**PI 17:1_20:4**

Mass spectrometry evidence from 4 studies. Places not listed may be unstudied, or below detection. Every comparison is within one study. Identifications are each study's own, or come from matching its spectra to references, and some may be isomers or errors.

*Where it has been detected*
* Angus cells (Canis lupus familiaris)	1 study
* Bliley cells (Canis lupus familiaris)	1 study
* C2 cells (Canis lupus familiaris)	1 study
* CML6M cells (Canis lupus familiaris)	1 study
* CMT12 cells (Canis lupus familiaris)	1 study
* CMT27 cells (Canis lupus familiaris)	1 study
* DH82 cells (Canis lupus familiaris)	1 study
* Den-HSA cells (Canis lupus familiaris)	1 study
* McKinley cells (Canis lupus familiaris)	1 study
* Nike cells (Canis lupus familiaris)	1 study
* OS24 cells (Canis lupus familiaris)	1 study
* OSA8 cells (Canis lupus familiaris)	1 study
* PARKS cells (Canis lupus familiaris)	1 study
* Tyler1 cells (Canis lupus familiaris)	1 study
* skeletal muscle (Danio rerio)	1 study
* MIA PaCa-2 cells (Homo sapiens)	1 study
* liver (Mus musculus)	1 study

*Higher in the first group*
* Fads2 knockout vs wild type — liver of 8-10 week old male C57BL/6J mice — 2.3-fold (n=3)